## SCO6975 – Acetolactate synthase in Streptomyces coelicolor

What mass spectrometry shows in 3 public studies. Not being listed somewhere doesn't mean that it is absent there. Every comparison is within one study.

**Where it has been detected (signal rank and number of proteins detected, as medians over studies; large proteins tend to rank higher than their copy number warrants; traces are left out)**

* cultured cells [#740 of 2000 (3 studies, 480 to 1200)]

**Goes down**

* Streptomyces coelicolor colonies grown on SFM agar | strain 2H1A vs wild type | 1.8× (n=3)
* Streptomyces coelicolor colonies grown on SFM agar | strain 2H1I vs wild type | 1.6× (n=3)
* Streptomyces coelicolor colonies grown on SFM agar | strain 8H1B vs wild type | 1.8× (n=3)
* Streptomyces coelicolor colonies grown on SFM agar | strain 9H1B vs wild type | 1.8× (n=3)